**IGLV2-33 Probable non-functional immunoglobulin lambda variable 2-33 in Homo sapiens**

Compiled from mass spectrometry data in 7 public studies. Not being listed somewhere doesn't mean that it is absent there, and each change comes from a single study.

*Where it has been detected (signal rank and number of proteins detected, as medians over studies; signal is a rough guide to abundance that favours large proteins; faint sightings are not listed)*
drain fluid [#320 of 1500 (1 study)]
blood plasma [#420 of 1000 (3 studies, 280 to 680)]
tear fluid [#960 of 2700 (2 studies, 920 to 1000)]

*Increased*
serum extracellular vesicles from healthy adult volunteers in a TB risk study | prevalent TB vs controls | 1.9-fold (n=16)
extracellular vesicles isolated from human serum | prevalent tuberculosis vs controls | 2-fold (n=16)